# UGO1 (Mitochondrial fusion and transport protein UGO1), Saccharomyces cerevisiae

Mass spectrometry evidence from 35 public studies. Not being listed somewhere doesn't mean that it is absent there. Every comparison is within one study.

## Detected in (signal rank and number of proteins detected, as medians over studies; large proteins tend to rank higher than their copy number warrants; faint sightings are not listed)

- cultured cells	#2000 of 3800 (21 studies, middle half 1500 to 2500)

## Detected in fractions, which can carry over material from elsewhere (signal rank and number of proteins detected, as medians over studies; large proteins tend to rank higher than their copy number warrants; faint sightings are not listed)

- cultured cells, mitochondria	#620 of 2700 (6 studies, 280 to 790)

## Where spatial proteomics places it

- mitochondrion	yeast cells

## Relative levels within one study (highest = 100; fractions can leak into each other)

- fractions of cultured cells: 3,000 g pellet 100, 1,000 g pellet 72, 6,000 g pellet 27

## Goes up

- rpn4 deletion vs wild type, both untreated, in wild-type Saccharomyces cerevisiae cells grown in SCD medium: 1.6× (n=4)
- ups1Δ vs wild type, in Saccharomyces cerevisiae cells grown in synthetic complete glucose medium: 3.6× (n=4)
- ethanol vs glucose as carbon source, wild type, in Saccharomyces cerevisiae cells: 3.5× (n=4)
- oleate vs glucose as carbon source, in whole cells of Saccharomyces cerevisiae strain BY4741: 1.6× (n=4)

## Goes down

- nitrogen limitation (C/N 30) vs carbon limitation, in Saccharomyces cerevisiae chemostat cultures at dilution rate 0.2 per hour: 1.4× (n=2)
- nitrogen limitation (C/N 50) vs carbon limitation, in Saccharomyces cerevisiae chemostat cultures at dilution rate 0.2 per hour: 1.6× (n=2)
- spe1 deletion vs wild type, both under 6 h nitrogen starvation, in Saccharomyces cerevisiae BY4741 yeast cells: 2.1× (n=4)

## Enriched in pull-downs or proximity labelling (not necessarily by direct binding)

- Phb2-FLAG pull-down vs untagged wild-type control, LDS elution, in anti-FLAG pull-downs from lysed mitochondria of Saccharomyces cerevisiae: 4.1× (n=3)
- intermembrane space APEX vs no APEX, wild type, in streptavidin pull-downs of biotinylated proteins from isolated mitochondria of Saccharomyces cerevisiae: quantified only in WT IMS-APEX (n=4)

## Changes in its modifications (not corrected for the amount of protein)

- S56 phosphorylation (Q03327): nitrogen starvation vs exponential growth, wild type, in Saccharomyces cerevisiae wild-type cells grown in synthetic dextrose complete medium: 1.8× lower (n=6)